NCU01855 (DUF427 domain-containing protein) in Neurospora crassa [Q7SD13]

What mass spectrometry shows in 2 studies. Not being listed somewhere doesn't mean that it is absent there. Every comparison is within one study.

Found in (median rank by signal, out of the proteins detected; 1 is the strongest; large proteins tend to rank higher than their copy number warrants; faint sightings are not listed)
- cultured cells [#1200 of 2800 (1 study)]
- conidia [#1600 of 3600 (1 study)]
- mycelium [#2400 of 3600 (1 study)]